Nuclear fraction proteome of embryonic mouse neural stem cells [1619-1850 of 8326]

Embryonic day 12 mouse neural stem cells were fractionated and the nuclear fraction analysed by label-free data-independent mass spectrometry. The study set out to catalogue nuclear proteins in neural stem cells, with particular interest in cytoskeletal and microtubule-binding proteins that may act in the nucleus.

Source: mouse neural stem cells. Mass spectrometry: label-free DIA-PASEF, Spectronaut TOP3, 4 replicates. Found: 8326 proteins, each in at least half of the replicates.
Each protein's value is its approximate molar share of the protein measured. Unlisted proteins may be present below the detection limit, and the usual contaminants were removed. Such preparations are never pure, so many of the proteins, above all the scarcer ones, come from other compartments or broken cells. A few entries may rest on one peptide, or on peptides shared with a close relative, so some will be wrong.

1619. Pex14 – Peroxisomal membrane protein PEX14: 97 ppm
1620. Pold3 – DNA polymerase delta subunit 3: 97 ppm
1621. Sqle – Squalene monooxygenase: 97 ppm
1622. Nop9 – Nucleolar protein 9: 97 ppm
1623. Sumo2 – Small ubiquitin-related modifier 2: 97 ppm
1624. Map1s – Microtubule-associated protein 1S: 97 ppm
1625. Bdh1 – D-beta-hydroxybutyrate dehydrogenase, mitochondrial: 96 ppm
1626. Coa3 – Cytochrome c oxidase assembly factor 3 homolog, mitochondrial: 96 ppm
1627. Ssbp2 – Single-stranded DNA-binding protein 2: 96 ppm
1628. Ints8 – Integrator complex subunit 8: 96 ppm
1629. Rnf185 – E3 ubiquitin-protein ligase RNF185: 96 ppm
1630. Tubb1 – Tubulin beta-1 chain: 96 ppm
1631. Derpc – Decreased expression in renal and prostate cancer protein: 96 ppm
1632. Eif2a – Eukaryotic translation initiation factor 2A: 96 ppm
1633. Klc1 – Kinesin light chain 1: 96 ppm
1634. Dr1 – Protein Dr1: 96 ppm
1635. Psmc2 – 26S proteasome regulatory subunit 7: 96 ppm
1636. Rrp7a – Ribosomal RNA-processing protein 7 homolog A: 96 ppm
1637. Praf2 – PRA1 family protein 2: 95 ppm
1638. Mau2 – MAU2 chromatid cohesion factor homolog: 95 ppm
1639. Gnl3 – Guanine nucleotide-binding protein-like 3: 95 ppm
1640. Ddx6 – Probable ATP-dependent RNA helicase DDX6: 95 ppm
1641. Rps27l – Small ribosomal subunit protein eS27-like: 95 ppm
1642. Gldc – Glycine dehydrogenase (decarboxylating), mitochondrial: 95 ppm
1643. Nup42 – Nucleoporin NUP42: 95 ppm
1644. Ppil2 – RING-type E3 ubiquitin-protein ligase PPIL2: 95 ppm
1645. Steep1 – STING ER exit protein: 95 ppm
1646. Pgd – 6-phosphogluconate dehydrogenase, decarboxylating: 95 ppm
1647. Mad2l1 – Mitotic spindle assembly checkpoint protein MAD2A: 95 ppm
1648. Tmem209 – Transmembrane protein 209: 95 ppm
1649. Smad4 – Mothers against decapentaplegic homolog 4: 95 ppm
1650. Nusap1 – Nucleolar and spindle-associated protein 1: 95 ppm
1651. Mpped2 – Metallophosphoesterase MPPED2: 95 ppm
1652. Esf1 – ESF1 homolog: 95 ppm
1653. Llph – Protein LLP homolog: 94 ppm
1654. Gtse1 – G2 and S phase-expressed protein 1: 94 ppm
1655. Arhgef7 – Rho guanine nucleotide exchange factor 7: 94 ppm
1656. Srp68 – Signal recognition particle subunit SRP68: 94 ppm
1657. Bop1 – Ribosome biogenesis protein BOP1: 94 ppm
1658. Kdm5b – Lysine-specific demethylase 5B: 94 ppm
1659. Ddx56 – Probable ATP-dependent RNA helicase DDX56: 94 ppm
1660. Rhoa – Transforming protein RhoA: 94 ppm
1661. Blmh – Bleomycin hydrolase: 94 ppm
1662. Prdm6 – Putative histone-lysine N-methyltransferase PRDM6: 94 ppm
1663. Mecr – Enoyl-[acyl-carrier-protein] reductase, mitochondrial: 93 ppm
1664. Ccdc137 – Coiled-coil domain-containing protein 137: 93 ppm
1665. Lsm5 – U6 snRNA-associated Sm-like protein LSm5: 93 ppm
1666. Mrrf – Ribosome-recycling factor, mitochondrial: 93 ppm
1667. Myh9 – Myosin-9: 93 ppm
1668. Aebp2 – Zinc finger protein AEBP2: 93 ppm
1669. Zfp41 – Zinc finger protein 41: 93 ppm
1670. Nomo1 – BOS complex subunit NOMO1: 93 ppm
1671. Usp10 – Ubiquitin carboxyl-terminal hydrolase 10: 93 ppm
1672. Recql5 – ATP-dependent DNA helicase Q5: 93 ppm
1673. Orc5 – Origin recognition complex subunit 5: 93 ppm
1674. Rab2a – Ras-related protein Rab-2A: 93 ppm
1675. Drap1 – Dr1-associated corepressor: 93 ppm
1676. Fnbp1l – Formin-binding protein 1-like: 93 ppm
1677. Mrps5 – Small ribosomal subunit protein uS5m: 93 ppm
1678. Emc3 – ER membrane protein complex subunit 3: 93 ppm
1679. Pcgf2 – Polycomb group RING finger protein 2: 93 ppm
1680. Ube2c – Ubiquitin-conjugating enzyme E2 C: 92 ppm
1681. Prxl2a – Peroxiredoxin-like 2A: 92 ppm
1682. Chd1 – Chromodomain-helicase-DNA-binding protein 1: 92 ppm
1683. Sugt1 – Protein SGT1 homolog: 92 ppm
1684. Csnk2a2 – Casein kinase II subunit alpha': 92 ppm
1685. Tars2 – Threonine--tRNA ligase, mitochondrial: 92 ppm
1686. Slc25a12 – Electrogenic aspartate/glutamate antiporter SLC25A12, mitochondrial: 92 ppm
1687. Dnajc7 – DnaJ homolog subfamily C member 7: 92 ppm
1688. Plxnb1 – Plexin-B1: 92 ppm
1689. Fsaf1 – 40S small subunit processome assembly factor 1: 92 ppm
1690. Gart – Trifunctional purine biosynthetic protein adenosine-3: 92 ppm
1691. Ptprs – Receptor-type tyrosine-protein phosphatase S: 92 ppm
1692. Med4 – Mediator of RNA polymerase II transcription subunit 4: 92 ppm
1693. Pccb – Propionyl-CoA carboxylase beta chain, mitochondrial: 92 ppm
1694. Tdg – G/T mismatch-specific thymine DNA glycosylase: 92 ppm
1695. Ndufc2 – NADH dehydrogenase [ubiquinone] 1 subunit C2: 92 ppm
1696. Ppan – Suppressor of SWI4 1 homolog: 91 ppm
1697. Galnt2 – Polypeptide N-acetylgalactosaminyltransferase 2: 91 ppm
1698. Ntmt1 – N-terminal Xaa-Pro-Lys N-methyltransferase 1: 91 ppm
1699. Pard3 – Partitioning defective 3 homolog: 91 ppm
1700. Ndufb5 – NADH dehydrogenase [ubiquinone] 1 beta subcomplex subunit 5, mitochondrial: 91 ppm
1701. Lamc1 – Laminin subunit gamma-1: 91 ppm
1702. Anapc7 – Anaphase-promoting complex subunit 7: 91 ppm
1703. Mrpl37 – Large ribosomal subunit protein mL37: 91 ppm
1704. Cit – Citron Rho-interacting kinase: 91 ppm
1705. Pam16 – Mitochondrial import inner membrane translocase subunit TIM16: 91 ppm
1706. Nars1 – Asparagine--tRNA ligase, cytoplasmic: 91 ppm
1707. Pgrmc2 – Membrane-associated progesterone receptor component 2: 91 ppm
1708. Exosc5 – Exosome complex component RRP46: 91 ppm
1709. Clip1 – CAP-Gly domain-containing linker protein 1: 91 ppm
1710. Fads1 – Acyl-CoA (8-3)-desaturase: 91 ppm
1711. Fxr1 – RNA-binding protein FXR1: 91 ppm
1712. Rpl10 – Large ribosomal subunit protein uL16: 91 ppm
1713. Lrp1 – Prolow-density lipoprotein receptor-related protein 1: 91 ppm
1714. Sort1 – Sortilin: 91 ppm
1715. Rere – Arginine-glutamic acid dipeptide repeats protein: 90 ppm
1716. Rab5a – Ras-related protein Rab-5A: 90 ppm
1717. Psmc6 – 26S proteasome regulatory subunit 10B: 90 ppm
1718. Bcl7a – B-cell CLL/lymphoma 7 protein family member A: 90 ppm
1719. Lamtor4 – Ragulator complex protein LAMTOR4: 90 ppm
1720. Crabp2 – Cellular retinoic acid-binding protein 2: 90 ppm
1721. Tfcp2 – Alpha-globin transcription factor CP2: 90 ppm
1722. Mob4 – MOB-like protein phocein: 90 ppm
1723. Cwc27 – Spliceosome-associated protein CWC27 homolog: 90 ppm
1724. Trp53i11 – Tumor protein p53-inducible protein 11: 90 ppm
1725. Phrf1 – PHD and RING finger domain-containing protein 1: 90 ppm
1726. Bnip1 – Vesicle transport protein SEC20: 90 ppm
1727. Rps19bp1 – Active regulator of SIRT1: 90 ppm
1728. Ngdn – Neuroguidin: 90 ppm
1729. Hemgn – Hemogen: 90 ppm
1730. Brd1 – Bromodomain-containing protein 1: 90 ppm
1731. Acaa1a – 3-ketoacyl-CoA thiolase A, peroxisomal: 90 ppm
1732. Epn2 – Epsin-2: 90 ppm
1733. Aldh6a1 – Methylmalonate-semialdehyde/malonate-semialdehyde dehydrogenase [acylating], mitochondrial: 90 ppm
1734. Orc6 – Origin recognition complex subunit 6: 90 ppm
1735. Tm9sf4 – Transmembrane 9 superfamily member 4: 90 ppm
1736. Atad1 – Outer mitochondrial transmembrane helix translocase: 90 ppm
1737. Maoa – Amine oxidase [flavin-containing] A: 90 ppm
1738. Usp19 – Ubiquitin carboxyl-terminal hydrolase 19: 89 ppm
1739. Lpar1 – Lysophosphatidic acid receptor 1: 89 ppm
1740. Denr – Density-regulated protein: 89 ppm
1741. Ahcy – Adenosylhomocysteinase: 89 ppm
1742. Nmt1 – Glycylpeptide N-tetradecanoyltransferase 1: 89 ppm
1743. Cdk5rap3 – CDK5 regulatory subunit-associated protein 3: 89 ppm
1744. Farp1 – FERM, ARHGEF and pleckstrin domain-containing protein 1: 89 ppm
1745. Rps29 – Small ribosomal subunit protein uS14: 89 ppm
1746. Mtf2 – Metal-response element-binding transcription factor 2: 89 ppm
1747. Acox1 – Peroxisomal acyl-coenzyme A oxidase 1: 89 ppm
1748. Exosc3 – Exosome complex component RRP40: 89 ppm
1749. Caap1 – Caspase activity and apoptosis inhibitor 1: 89 ppm
1750. Pold2 – DNA polymerase delta subunit 2: 89 ppm
1751. Atf7ip – Activating transcription factor 7-interacting protein 1: 89 ppm
1752. Med6 – Mediator of RNA polymerase II transcription subunit 6: 89 ppm
1753. Ptrh2 – Peptidyl-tRNA hydrolase 2, mitochondrial: 89 ppm
1754. Fads2 – Acyl-CoA 6-desaturase: 89 ppm
1755. Upf1 – Regulator of nonsense transcripts 1: 89 ppm
1756. Samm50 – Sorting and assembly machinery component 50 homolog: 89 ppm
1757. Cttn – Src substrate cortactin: 89 ppm
1758. Erg28 – Ergosterol biosynthetic protein 28 homolog: 89 ppm
1759. Src – Proto-oncogene tyrosine-protein kinase Src: 88 ppm
1760. Rad51ap1 – RAD51-associated protein 1: 88 ppm
1761. Clpx – ATP-dependent clpX-like chaperone, mitochondrial: 88 ppm
1762. Ndufv2 – NADH dehydrogenase [ubiquinone] flavoprotein 2, mitochondrial: 88 ppm
1763. Tusc3 – Dolichyl-diphosphooligosaccharide--protein glycosyltransferase subunit TUSC3: 88 ppm
1764. Acads – Short-chain specific acyl-CoA dehydrogenase, mitochondrial: 88 ppm
1765. Nsd3 – Histone-lysine N-methyltransferase NSD3: 88 ppm
1766. Shoc2 – Leucine-rich repeat protein SHOC-2: 88 ppm
1767. Hira – Protein HIRA: 88 ppm
1768. Lonp2 – Lon protease homolog 2, peroxisomal: 88 ppm
1769. Adgrg1 – Adhesion G-protein coupled receptor G1: 88 ppm
1770. Adar – Double-stranded RNA-specific adenosine deaminase: 88 ppm
1771. Lsg1 – Large subunit GTPase 1 homolog: 88 ppm
1772. Cep55 – Centrosomal protein of 55 kDa: 88 ppm
1773. Mcat – Malonyl-CoA-acyl carrier protein transacylase, mitochondrial: 87 ppm
1774. Sar1a – Small COPII coat GTPase SAR1A: 87 ppm
1775. Clint1 – Clathrin interactor 1: 87 ppm
1776. Crabp1 – Cellular retinoic acid-binding protein 1: 87 ppm
1777. Dimt1 – Dimethyladenosine transferase: 87 ppm
1778. Mia3 – Transport and Golgi organization protein 1 homolog: 87 ppm
1779. Rps15 – Small ribosomal subunit protein uS19: 87 ppm
1780. Pou3f2 – POU domain, class 3, transcription factor 2: 87 ppm
1781. Ubxn4 – UBX domain-containing protein 4: 87 ppm
1782. Mtatp8 – ATP synthase F(0) complex subunit 8: 87 ppm
1783. Ccdc47 – PAT complex subunit CCDC47: 87 ppm
1784. Dsp – Desmoplakin: 87 ppm
1785. Mrpl17 – Large ribosomal subunit protein bL17m: 87 ppm
1786. Cux1 – Homeobox protein cut-like 1: 87 ppm
1787. Surf6 – Surfeit locus protein 6: 87 ppm
1788. Anp32e – Acidic leucine-rich nuclear phosphoprotein 32 family member E: 87 ppm
1789. Gtpbp4 – GTP-binding protein 4: 87 ppm
1790. Sugp2 – SURP and G-patch domain-containing protein 2: 87 ppm
1791. Flrt3 – Leucine-rich repeat transmembrane protein FLRT3: 87 ppm
1792. Cript – Cysteine-rich PDZ-binding protein: 86 ppm
1793. Utp25 – U3 small nucleolar RNA-associated protein 25 homolog: 86 ppm
1794. Dstn – Destrin: 86 ppm
1795. Stxbp1 – Syntaxin-binding protein 1: 86 ppm
1796. Sars1 – Serine--tRNA ligase, cytoplasmic: 86 ppm
1797. Psmb1 – Proteasome subunit beta type-1: 86 ppm
1798. Ola1 – Obg-like ATPase 1: 86 ppm
1799. Fgfr3 – Fibroblast growth factor receptor 3: 86 ppm
1800. Ptpra – Receptor-type tyrosine-protein phosphatase alpha: 86 ppm
1801. Grwd1 – Glutamate-rich WD repeat-containing protein 1: 86 ppm
1802. Prkaca – cAMP-dependent protein kinase catalytic subunit alpha: 86 ppm
1803. Get3 – ATPase GET3: 86 ppm
1804. Eif5a – Eukaryotic translation initiation factor 5A-1: 86 ppm
1805. Ung – Uracil-DNA glycosylase: 86 ppm
1806. Tbr1 – T-box brain protein 1: 85 ppm
1807. Gorab – RAB6-interacting golgin: 85 ppm
1808. Elp3 – Elongator complex protein 3: 85 ppm
1809. Msh3 – DNA mismatch repair protein Msh3: 85 ppm
1810. Herc2 – E3 ubiquitin-protein ligase HERC2: 85 ppm
1811. Sephs1 – Selenide, water dikinase 1: 85 ppm
1812. Uchl5 – Ubiquitin carboxyl-terminal hydrolase isozyme L5: 85 ppm
1813. Elof1 – Transcription elongation factor 1 homolog: 85 ppm
1814. Wdhd1 – WD repeat and HMG-box DNA-binding protein 1: 85 ppm
1815. Pqbp1 – Polyglutamine-binding protein 1: 85 ppm
1816. Arpc5 – Actin-related protein 2/3 complex subunit 5: 85 ppm
1817. Taf12 – Transcription initiation factor TFIID subunit 12: 85 ppm
1818. Ubap2l – Ubiquitin-associated protein 2-like: 85 ppm
1819. Isg20l2 – Interferon-stimulated 20 kDa exonuclease-like 2: 85 ppm
1820. Shank3 – SH3 and multiple ankyrin repeat domains protein 3: 84 ppm
1821. Ncapg2 – Condensin-2 complex subunit G2: 84 ppm
1822. Chlsn – Cholesin: 84 ppm
1823. Nr2f2 – COUP transcription factor 2: 84 ppm
1824. Ndufaf2 – NADH dehydrogenase [ubiquinone] 1 alpha subcomplex assembly factor 2: 84 ppm
1825. Pcm1 – Pericentriolar material 1 protein: 84 ppm
1826. Nifk – MKI67 FHA domain-interacting nucleolar phosphoprotein: 84 ppm
1827. Nrde2 – Nuclear exosome regulator NRDE2: 84 ppm
1828. Tmod2 – Tropomodulin-2: 84 ppm
1829. Psmd1 – 26S proteasome non-ATPase regulatory subunit 1: 84 ppm
1830. Gspt1 – Eukaryotic peptide chain release factor GTP-binding subunit ERF3A: 84 ppm
1831. Lars2 – Probable leucine--tRNA ligase, mitochondrial: 83 ppm
1832. Taf5 – Transcription initiation factor TFIID subunit 5: 83 ppm
1833. Psmd2 – 26S proteasome non-ATPase regulatory subunit 2: 83 ppm
1834. Copb1 – Coatomer subunit beta: 83 ppm
1835. Taf2 – Transcription initiation factor TFIID subunit 2: 83 ppm
1836. Eif1ax – Eukaryotic translation initiation factor 1A, X-chromosomal: 83 ppm
1837. Polr1f – DNA-directed RNA polymerase I subunit RPA43: 83 ppm
1838. Oxa1l – Mitochondrial inner membrane protein OXA1L: 83 ppm
1839. Wdr6 – tRNA (34-2'-O)-methyltransferase regulator WDR6: 83 ppm
1840. Usp24 – Ubiquitin carboxyl-terminal hydrolase 24: 83 ppm
1841. Ep300 – Histone acetyltransferase p300: 83 ppm
1842. Tbl2 – Transducin beta-like protein 2: 82 ppm
1843. Fat4 – Protocadherin Fat 4: 82 ppm
1844. Mprip – Myosin phosphatase Rho-interacting protein: 82 ppm
1845. Cyfip1 – Cytoplasmic FMR1-interacting protein 1: 82 ppm
1846. Kif20a – Kinesin-like protein KIF20A: 82 ppm
1847. Bcl2l13 – Bcl-2-like protein 13: 82 ppm
1848. Rrp1 – Ribosomal RNA processing protein 1 homolog A: 82 ppm
1849. Pole2 – DNA polymerase epsilon subunit 2: 82 ppm
1850. Anapc1 – Anaphase-promoting complex subunit 1: 82 ppm